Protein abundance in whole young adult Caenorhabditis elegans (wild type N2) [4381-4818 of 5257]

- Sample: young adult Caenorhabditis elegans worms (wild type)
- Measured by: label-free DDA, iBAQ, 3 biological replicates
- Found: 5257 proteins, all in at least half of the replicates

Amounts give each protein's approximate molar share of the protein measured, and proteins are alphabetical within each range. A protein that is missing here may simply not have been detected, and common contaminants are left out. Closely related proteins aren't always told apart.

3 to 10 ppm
- abi-1 SH3 domain-containing protein
- B0303.7 Uncharacterized protein B0303.7
- B0353.1 ASD2 domain-containing protein
- bath-40 BTB and MATH domain-containing protein 40
- btb-9 BTB domain-containing protein
- C14B9.8 Probable phosphorylase b kinase regulatory subunit alpha
- C18D11.3 Fcf2 domain-containing protein
- capg-2 CAP-G condensin subunit
- CELE_D1069.3 Hyccin
- CELE_F08F8.7 Ribulose-phosphate 3-epimerase
- CELE_F16F9.4 Alpha/beta hydrolase fold-3 domain-containing protein
- CELE_F29B9.8 Serpentine Receptor, class T
- CELE_F48E8.4 MRH domain-containing protein
- CELE_H14N18.4 Gamma-glutamyltranspeptidase 1
- CELE_H41C03.3 Uncharacterized protein
- CELE_M01E5.2 Mitochondrial ribosome-associated GTPase 2
- CELE_M01G12.9 Decapping nuclease
- CELE_R03H10.1 F-box associated domain-containing protein
- CELE_T05B9.1 Nuclear receptor domain-containing protein
- CELE_T08B6.4 Endo/exonuclease/phosphatase domain-containing protein
- CELE_T14B4.3 VWFA domain-containing protein
- CELE_T21C9.6 Phosphoenolpyruvate synthase
- CELE_Y32F6B.1 Solute carrier organic anion transporter family member
- CELE_Y48A6C.4 Pre-rRNA-processing protein Ipi1 N-terminal domain-containing protein
- CELE_Y49A10A.2 Uncharacterized protein
- CELE_Y66D12A.19 ArgoN domain-containing protein
- CELE_Y67H2A.7 Peptidase M3A/M3B catalytic domain-containing protein
- CELE_Y73F8A.26 Leprecan-like alpha-helical domain-containing protein
- CELE_Y87G2A.1 Uncharacterized protein
- CELE_ZK792.1 Acid phosphatase-like protein 2
- cgt-3 Ceramide glucosyltransferase 3
- cpna-3 VWFA domain-containing protein
- cul-4 Cullin-4
- denn-4 DENN domain type RAB GEF
- F35H12.5 Uncharacterized protein F35H12.5
- F36D4.5 Desumoylating isopeptidase 1 homolog
- fbxl-4 F-box domain-containing protein
- feh-1 Protein Fe65 homolog
- gem-4 Nicotinic receptor-associated protein 1
- gip-1 Gamma-tubulin complex component
- gpa-12 Guanine nucleotide-binding protein alpha-12 subunit
- gst-39 glutathione transferase
- gtf-2H2C General transcription factor IIH subunit 2
- hmgr-1 3-hydroxy-3-methylglutaryl coenzyme A reductase
- hyl-2 Ceramide synthase hyl-2
- ints-4 INTegrator complex Subunit homolog
- ints-6 VWFA domain-containing protein
- ipla-6 PNPLA domain-containing protein
- ivph-3 Inappropriate Vulval cell Proliferation Homolog
- lin-36 Protein lin-36
- lron-10 ELRR (Extracellular Leucine-Rich Repeat) ONly
- mat-2 Anaphase-promoting complex subunit 1
- mdt-17 Mediator of RNA polymerase II transcription subunit 17
- mfsc-1 Major facilitator superfamily (MFS) profile domain-containing protein
- mmad-1 Methylmalonic aciduria and homocystinuria type D homolog, mitochondrial
- ndc-80 Kinetochore protein ndc-80
- ndua-7 NADH dehydrogenase [ubiquinone] 1 alpha subcomplex subunit 7
- noa-1 G domain-containing protein
- ocrl-1 Rho-GAP domain-containing protein
- oxy-5 Uncharacterized protein
- pig-1 Maternal embryonic leucine zipper kinase
- pole-1 DNA polymerase
- pst-2 Adenosine 3'-phospho 5'-phosphosulfate transporter 2
- rfip-2 FIP-RBD domain-containing protein
- sand-1 Vacuolar fusion protein MON1 homolog
- scc-2 Nipped-B-like protein scc-2
- sir-2.4 NAD-dependent protein deacetylase sir-2.4
- tftc-3 TPR_REGION domain-containing protein
- ttbk-4 non-specific serine/threonine protein kinase
- ugt-13 glucuronosyltransferase
- ugt-15 UDP-glucuronosyltransferase
- wbp-4 U1-type domain-containing protein

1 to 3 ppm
- abts-2 Anion transporter ABTS-2
- acox-1.4 Acyl-coenzyme A oxidase acox-1.4
- acs-12 4-coumarate--CoA ligase 1-like
- afmd-1 BD-FAE-like domain-containing protein
- ags-3 Tetratricopeptide repeat protein 28
- aha-1 Aryl hydrocarbon receptor nuclear translocator homolog
- algn-12 Dol-P-Man:Man(7)GlcNAc(2)-PP-Dol alpha-1,6-mannosyltransferase
- ape-1 Apoptotic enhancer 1 protein
- apl-1 Amyloid-beta-like protein
- aspm-1 Calponin-homology (CH) domain-containing protein
- atg-16.1 Autophagic-related protein 16.1
- atg-2 Autophagy-related protein 2
- atg-9 Autophagy-related protein 9
- B0222.5 BPTI/Kunitz inhibitor domain-containing protein
- B0334.10 Major sperm protein
- bam-2 Neurexin-related protein bam-2
- bec-1 Beclin homolog
- bir-2 Baculoviral IAP repeat-containing protein bir-2
- brf-1 B-related factor 1
- C01B10.9 Bis(5'-adenosyl)-triphosphatase
- C04E12.4 PAW domain-containing protein
- C06A1.3 Putative serine/threonine-protein phosphatase C06A1.3
- C07A4.3 SCP domain-containing protein
- C15B12.1 Putative sarcosine oxidase
- C15H9.5 GOST seven transmembrane domain-containing protein
- C24D10.6 CHCH domain-containing protein
- C25F9.4 SNF2 N-terminal domain-containing protein
- C27H5.2 TAR DNA-binding protein 43 N-terminal domain-containing protein
- C32D5.10 Uncharacterized RING finger protein C32D5.10
- C33G3.4 Probable beta-mannosidase
- C35C5.8 Saposin B-type domain-containing protein
- C49A9.3 Uncharacterized protein
- C49C3.10 Protein kinase domain-containing protein
- C50B6.7 Alpha-amylase
- C54G4.9 RAP domain-containing protein
- cam-1 Tyrosine-protein kinase receptor cam-1
- cbn-1 EF-hand domain-containing protein
- ccnk-1 Cyclin-like domain-containing protein
- cdc-14 Tyrosine-protein phosphatase cdc-14
- cdf-1 Cation diffusion facilitator family protein 1
- cdk-2 Cyclin-dependent kinase 2
- cdk-9 Probable cyclin-dependent kinase 9
- ced-12 Cell death abnormality protein 12
- ced-4 Cell death protein 4
- ced-5 CED-5
- ceh-100 Homeobox domain-containing protein
- ceh-44 Homeobox protein cut-like ceh-44
- CELE_D2021.4 Acyl-CoA thioesterase-like C-terminal domain-containing protein
- CELE_D2030.7 C2H2-type domain-containing protein
- CELE_E03H4.8 COPA/B second beta-propeller domain-containing protein
- CELE_E04F6.15 DeHydrogenases, Short chain
- CELE_F10D7.5 RING-type E3 ubiquitin transferase
- CELE_F10G8.9 beta-ketoacyl-[acyl-carrier-protein] synthase I
- CELE_F13D12.9 Cyclopropane-fatty-acyl-phospholipid synthase
- CELE_F14D7.2 AF4/FMR2 family member lilli
- CELE_F15E6.6 Xanthine dehydrogenase
- CELE_F17B5.1 protein-disulfide reductase
- CELE_F17C11.11 Uncharacterized protein
- CELE_F22G12.5 PH domain-containing protein
- CELE_F25B4.7 ADP/ATP translocase
- CELE_F26A1.1 Non-structural maintenance of chromosomes element 4
- CELE_F30H5.3 BPTI/Kunitz inhibitor domain-containing protein
- CELE_F32D8.4 PIH1 N-terminal domain-containing protein
- CELE_F35F10.1 PAW domain-containing protein
- CELE_F36A2.2 tRNA-dihydrouridine(16/17) synthase [NAD(P)(+)]
- CELE_F37B12.3 ditrans,polycis-polyprenyl diphosphate synthase [(2E,6E)-farnesyldiphosphate specific]
- CELE_F40G9.5 Uncharacterized protein
- CELE_F41H10.4 GRIP domain-containing protein
- CELE_F46B6.6 Tr-type G domain-containing protein
- CELE_F47B3.1 Protein-tyrosine-phosphatase
- CELE_F49E8.7 BACK domain-containing protein
- CELE_F52D2.7 Uncharacterized protein
- CELE_F52G3.1 BAT2 N-terminal domain-containing protein
- CELE_F53C11.4 SH2 domain-containing protein
- CELE_F53H1.3 UDENN domain-containing protein
- CELE_F54D10.5 Uncharacterized protein
- CELE_F54D5.5 Uncharacterized protein
- CELE_F56A8.5 F-box domain-containing protein
- CELE_F56G4.6 Rod_C domain-containing protein
- CELE_F58F9.4 Cadherin domain-containing protein
- CELE_H28G03.2 WW domain-binding protein 11
- CELE_K01H12.4 Breast cancer type 2 susceptibility protein homolog
- CELE_K04F10.3 Vacuolar protein sorting-associated protein 28 homolog
- CELE_K10D3.4 BPTI/Kunitz inhibitor domain-containing protein
- CELE_M01G5.1 Casc1_N domain-containing protein
- CELE_R08E3.3 CCDC22 N-terminal domain-containing protein
- CELE_R09A1.3 UPF0496 protein
- CELE_T06D4.1 Type VI secretion system protein TssA
- CELE_T23B3.1 Movement protein
- CELE_T25G12.6 VWFA domain-containing protein
- CELE_T26A5.6 UDENN domain-containing protein
- CELE_T26A8.4 C3H1-type domain-containing protein
- CELE_T28F3.8 EGF-like domain-containing protein
- CELE_W02B12.1 Lipase_GDSL domain-containing protein
- CELE_W04D2.4 C2H2-type domain-containing protein
- CELE_W05H12.1 Activin_recp domain-containing protein
- CELE_W08G11.3 Trichohyalin
- CELE_W10C8.4 Glutathione S-transferase
- CELE_Y104H12D.2 Piwi domain-containing protein
- CELE_Y105E8A.21 C2H2-type domain-containing protein
- CELE_Y105E8B.9 Beta-glucuronidase
- CELE_Y106G6G.4 Teneurin-m
- CELE_Y32B12B.2 F-box domain-containing protein
- CELE_Y46D2A.2 CUB_2 domain-containing protein
- CELE_Y46G5A.18 R3H-associated N-terminal domain-containing protein
- CELE_Y48G10A.2 E3 ubiquitin-protein ligase UBR7
- CELE_Y52B11A.10 MI domain-containing protein
- CELE_Y53G8AR.8 ATP synthase subunit s-like protein
- CELE_Y54F10BM.13 Dual specificity protein phosphatase 19
- CELE_Y54G2A.26 Ashwin
- CELE_Y55D9A.2 G-patch domain-containing protein
- CELE_Y56A3A.6 WH2 domain-containing protein
- CELE_Y62F5A.9 Uncharacterized protein
- CELE_Y67D8A.2 Phosphorylase b kinase regulatory subunit
- CELE_Y69A2AR.19 Protein-tyrosine-phosphatase
- CELE_Y6D1A.1 Ribonuclease H
- CELE_Y71F9B.9 3-hydroxyacyl-CoA dehydrogenase
- CELE_Y73E7A.8 Mucin-5AC
- CELE_Y79H2A.3 C2H2-type domain-containing protein
- CELE_ZC328.3 VASt domain-containing protein
- CELE_ZC374.2 Fibronectin type-III domain-containing protein
- CELE_ZC8.6 Phosphatidylinositol 4-kinase type 2
- CELE_ZK354.2 Protein kinase domain-containing protein
- CELE_ZK524.4 SNF-related serine/threonine-protein kinase
- cest-35.1 Carboxylic ester hydrolase
- cfp-1 CXXC-type zinc finger protein 1
- chaf-1 Chromatin assembly factor 1 subunit A dimerization domain-containing protein
- chk-1 Serine/threonine-protein kinase chk-1
- ckb-1 Choline kinase B1
- clec-65 C-type lectin domain-containing protein
- clh-6 Chloride channel protein
- clik-3 CaLponIn-liKe proteins
- cnnm-3 Metal transporter cnnm-3
- cogc-2 Conserved oligomeric Golgi complex subunit 2
- col-119 Nematode cuticle collagen N-terminal domain-containing protein
- col-98 Nematode cuticle collagen N-terminal domain-containing protein
- comt-4 O-methyltransferase
- cpd-1 Peptidase M14 carboxypeptidase A domain-containing protein
- cpd-2 Peptidase M14 carboxypeptidase A domain-containing protein
- cpg-4 Chondroitin proteoglycan 4
- cpna-2 Copine family protein 2
- cpt-6 Choline/carnitine acyltransferase domain-containing protein
- csc-1 Chromosome segregation and cytokinesis defective protein 1
- csk-1 Tyrosine-protein kinase csk-1
- cup-4 Acetylcholine receptor-like protein cup-4
- cutl-16 ZP domain-containing protein
- cyk-1 WAPL domain-containing protein
- cyp-13A5 Putative cytochrome P450 CYP13A5
- cyp-25a3 Cytochrome P450
- cyp-33c8 CYtochrome P450 family
- cyp-33e1 CYtochrome P450 family
- cyp-44A1 Probable cytochrome P450 CYP44
- daf-15 Raptor N-terminal CASPase-like domain-containing protein
- daf-2 Insulin-like receptor
- dcaf-1 DDB1- and CUL4-associated factor homolog 1
- dcap-2 m7GpppN-mRNA hydrolase dcap-2
- dct-17 CUB-like domain-containing protein
- dhhc-4 Zinc finger DHHC domain-containing protein 4
- die-1 C2H2-type domain-containing protein
- dip-2 DMAP1-binding domain-containing protein
- ears-2 Nondiscriminating glutamyl-tRNA synthetase EARS2, mitochondrial
- efa-6 Exchange factor for Arf-6
- egg-1 LDL receptor repeat-containing protein egg-1
- ego-1 RNA-directed RNA polymerase
- ekl-5 E3 ubiquitin-protein ligase
- evl-18 Cell division control protein 45 homolog
- F40B5.2 Putative metallophosphoesterase F40B5.2
- F47D12.9 Uncharacterized WD repeat-containing protein F47D12.9
- fbl-1 Fibulin-1
- fbn-1 EGF-like domain-containing protein
- fcho-1 FCH domain only protein 2
- fem-1 Sex-determining protein fem-1
- fhod-1 FH1/FH2 domain-containing protein 3
- fli-1 Protein flightless-1 homolog
- fmo-3 Dimethylaniline monooxygenase
- fubl-3 K Homology domain-containing protein
- fut-1 Alpha-(1,3)-fucosyltransferase fut-1
- gakh-1 Protein kinase domain-containing protein
- gcc-2 GRIP and coiled-coil domain-containing protein 2
- gck-4 Protein kinase domain-containing protein
- gid-7 CTLH domain-containing protein
- git-1 Arf-GAP domain-containing protein
- gkow-1 G-patch domain and KOW motifs-containing protein homolog 1
- gpaa-1 GPI transamidase component GAA1
- gpap-1 Putative inositol monophosphatase 3
- gsox-1 C2H2-type domain-containing protein
- gst-29 glutathione transferase
- H14A12.3 Protein rogdi homolog
- hbl-1 Hunchback-like protein
- hcp-4 CENP-C-like protein HCP-4
- hcp-6 Condensin-2 complex subunit hcp-6
- hda-6 Histone deacetylase 6
- hinf-1 C2H2-type domain-containing protein
- hlb-1 Liprin-beta homolog
- hpo-10 SAC3/GANP/THP3 conserved domain-containing protein
- hpo-15 Amine oxidase domain-containing protein
- hrpk-2 KH domain-containing protein hrpk-2
- ifc-2
- ikb-1 Death domain-containing protein
- inpp-5K Inositol polyphosphate 5-phosphatase
- ints-1 Integrator complex subunit 1 RPB2-binding domain-containing protein
- ints-2 INTegrator complex Subunit homolog
- inx-22 Innexin
- inx-6 Innexin-6
- ire-1 Serine/threonine-protein kinase/endoribonuclease ire-1
- irg-4 CUB-like domain-containing protein
- josd-1 ubiquitinyl hydrolase 1
- klp-15 Kinesin-like protein
- klp-19 Kinesin-like protein klp-19
- lab-2 Long Arms of the Bivalent protein
- larp-5 HTH La-type RNA-binding domain-containing protein
- ldb-1 LIM domain-binding protein 1
- let-355 RNA helicase
- lfe-2 Inositol-trisphosphate 3-kinase homolog
- lin-13 Zinc finger protein lin-13
- lin-54 Protein lin-54
- mab-20 Semaphorin-2A
- mcd-1 Modifier of cell death
- mcm-3ap PCI domain-containing protein
- mes-6 Polycomb protein mes-6
- metl-2 tRNA N(3)-methylcytidine methyltransferase
- mfsd-10 Major facilitator superfamily (MFS) profile domain-containing protein
- micu-3 EF-hand domain-containing protein
- mina-1 Messenger RNA-binding inhibitor of apoptosis 1
- mip-1 HTH OST-type domain-containing protein
- mip-2 HTH OST-type domain-containing protein
- miz-1 SP-RING-type domain-containing protein
- mlc-7 EF-hand domain-containing protein
- mlt-2 ANK_REP_REGION domain-containing protein
- mlt-9 MAM domain-containing protein
- mob-2 Mps One Binder (Mats/MOB1) homolog
- mom-5 Protein mom-5
- mtm-1 Phosphatidylinositol-3,5-bisphosphate 3-phosphatase mtm-1
- mys-1 Histone acetyltransferase Tip60 homolog
- nab-1 Neurabin-1
- nars-2 Aminoacyl-transfer RNA synthetases class-II family profile domain-containing protein
- nfki-1 ANK repeat-containing protein nipk-1
- nfx-1 Transcriptional repressor NF-X1 homolog
- nhr-10 Nuclear hormone receptor family member nhr-10
- nhr-119 Nuclear Hormone Receptor family
- nhr-35 Nuclear hormone receptor family member nhr-35
- nhr-48 Nuclear hormone receptor family member nhr-48
- noca-1 Non-centrosomal microtubule array protein 1
- npp-27 C3HC-type domain-containing protein
- nrde-2 Nuclear exosome regulator NRDE2
- nsph-2 Nematode Specific Peptide family
- nsy-1 Mitogen-activated protein kinase kinase kinase nsy-1
- nuaf-3 NADH dehydrogenase [ubiquinone] 1 alpha subcomplex assembly factor 3
- oac-59 Acyl_transf_3 domain-containing protein
- oga-1 protein O-GlcNAcase
- oma-2 CCCH-type zinc finger protein oma-2
- orc-5 Origin recognition complex subunit 5 C-terminal domain-containing protein
- oxy-4 Probable cytosolic Fe-S cluster assembly factor oxy-4
- pac-1 GTPase-activating protein pac-1
- pacs-1 Phosphofurin acidic cluster sorting protein 2
- paf-2 Platelet-activating factor acetylhydrolase homolog 2
- paqr-2 Adiponectin receptor protein
- par-4 Serine/threonine-protein kinase par-4
- parg-1 Poly(ADP-ribose) glycohydrolase 1
- parn-2 Target of EGR1 protein 1
- parp-2 Poly [ADP-ribose] polymerase 2
- pcp-4 Prolyl Carboxy Peptidase like
- pcs-1 Glutathione gamma-glutamylcysteinyltransferase
- pde-12 Endonuclease/exonuclease/phosphatase domain-containing protein
- pde-2 Probable 3',5'-cyclic phosphodiesterase pde-2
- perm-5 PERMeable eggshell
- pes-23 Major facilitator superfamily (MFS) profile domain-containing protein
- pho-7 Lysosomal acid phosphatase
- phyh-1 phytanoyl-CoA dioxygenase
- pigo-1 GPI ethanolamine phosphate transferase 3
- pmr-1 Calcium-transporting ATPase
- popl-1 Ribonucleases P/MRP protein subunit popl-1
- ppm-1.d PPM-type phosphatase domain-containing protein
- pqn-73 Prion-like-(Q/N-rich)-domain-bearing protein
- prx-19 Putative peroxisomal biogenesis factor 19
- psr-1 Bifunctional arginine demethylase and lysyl-hydroxylase psr-1
- ptc-3 Protein patched homolog 3
- ptr-18 Patched-related protein 18
- ptr-2 SSD domain-containing protein
- Q18889
- Q20063 Sulfhydryl oxidase
- Q93879
- qui-1 Protein qui-1
- R05D3.8 Putative RNA-binding protein R05D3.8
- R09E10.5 Uncharacterized protein R09E10.5
- rab-19 Ras-related protein Rab-43
- rbg-1 Rab3 GTPase-activating protein catalytic subunit
- rbg-2 Rab3 GTPase-activating protein regulatory subunit
- rbm-5 RNA-binding protein 5
- rbpl-1 E3 ubiquitin-protein ligase RBBP6
- rcor-1 REST corepressor rcor-1
- rde-2 CABIT domain-containing protein
- rde-8 RNase NYN domain-containing protein
- rga-4 Rho-GAP domain-containing protein
- rgr-1 Mediator of RNA polymerase II transcription subunit 14
- rhgf-2 DH domain-containing protein
- ric-3 Resistance to inhibitors of cholinesterase protein 3
- rilp-1 RILP-like protein 1
- rme-4 UDENN domain-containing protein
- rnh-2 Ribonuclease H2 subunit A
- rom-1 Rhomboid-related protein 1
- row-1 C2H2-type domain-containing protein
- rpom-1 DNA-directed RNA polymerase
- rsa-2 Regulator of spindle assembly protein 2
- scav-2 SCAVenger receptor (CD36 family) related
- scc-1 Sister chromatid cohesion protein 1
- sek-3 mitogen-activated protein kinase kinase
- sek-4 mitogen-activated protein kinase kinase
- sep-1 Separin homolog sep-1
- seu-1 Protein seu-1
- sgn-1 Sarcoglycan complex subunit protein
- simr-1 Protein simr-1
- smg-6 PIN domain-containing protein
- snap-29 Soluble NSF attachment protein 29
- snf-11 Transporter
- snf-5 Sodium-dependent transporter snf-5
- snx-27 Sorting nexin-27
- soap-1 HEAT repeat-containing protein 5B
- spd-1 Protein regulator of cytokinesis 1
- spdl-1 Spindly-like protein spdl-1
- spn-4 PIP-1
- sqv-2 Beta-1,3-galactosyltransferase sqv-2
- sqv-5 Chondroitin sulfate synthase sqv-5
- sqv-7 UDP-sugar transporter sqv-7
- sqv-8 Galactosylgalactosylxylosylprotein 3-beta-glucuronosyltransferase sqv-8
- ssl-1 Helicase ssl-1
- stau-1 DRBM domain-containing protein
- stip-1 Septin and tuftelin-interacting protein 1 homolog
- suco-1 SUN domain-containing protein
- sumv-2 Protein sumv-2
- syd-2 Liprin-alpha
- syp-4 Synaptonemal complex protein 4
- tbb-4 Tubulin beta-4 chain
- tbc-2 PH domain-containing protein
- tbce-1 Tubulin-specific chaperone E
- tex-2 SMP-LTD domain-containing protein
- tftc-5 General transcription factor 3C polypeptide 5
- tif-1A RNA polymerase I-specific transcription initiation factor tif-1A
- tmem-39 TMEM (Human TransMEMbrane protein) homolog
- toc-1 Similar to Transporter Of divalent Cations
- top-3A DNA topoisomerase 3
- tric-1B.2 Trimeric intracellular cation channel type 1B.2
- trpp-12 TRansport Protein Particle
- trr-1 Transcription-associated protein 1
- ttc-17 TPR_REGION domain-containing protein
- ttll-5 Tubulin polyglutamylase ttll-5
- ubc-15 UBIQUITIN_CONJUGAT_2 domain-containing protein
- ugt-2 glucuronosyltransferase
- ugt-61 UDP-glucuronosyltransferase
- ugt-63 glucuronosyltransferase
- unc-34 WH1 domain-containing protein
- unc-40 Netrin receptor unc-40
- unc-82 Protein kinase domain-containing protein
- usp-3 Ubiquitin carboxyl-terminal hydrolase
- vang-1 Vang-like protein
- viro-2 WH1 domain-containing protein
- wdr-20 WD repeat-containing protein 20 homolog
- wdr-5.3 WD repeat-containing protein wdr-5.3
- wve-1 Wiskott-Aldrich syndrome protein family member
- xpc-1 XPC (Xeroderma Pigmentosum group C) DNA repair gene homolog
- ZC373.5 Probable methylthioribulose-1-phosphate dehydratase
- zen-4 Kinesin-like protein
- ZK1236.1 Translation factor GUF1 homolog, mitochondrial
- zoo-1 Tight junction protein ZO-1
- ztf-18 C2H2-type domain-containing protein
- ztf-6 Zinc finger protein ztf-6